PF3D7_1369700, U2 small nuclear ribonucleoprotein A', putative, Plasmodium falciparum

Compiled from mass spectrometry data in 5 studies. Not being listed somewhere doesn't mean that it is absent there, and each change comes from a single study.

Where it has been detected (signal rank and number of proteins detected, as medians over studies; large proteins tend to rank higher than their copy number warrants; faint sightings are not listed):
- asexual blood stage (Plasmodium falciparum with Homo sapiens): no. 850 of 5900 (1 study)
- cultured cells: no. 960 of 3800 (2 studies, 810 to 1100)
- stage V gametocytes: no. 1000 of 2300 (1 study)
- cultured cells (Plasmodium falciparum with Homo sapiens): no. 1200 of 2500 (1 study)
- gametocytes: no. 1800 of 4300 (1 study)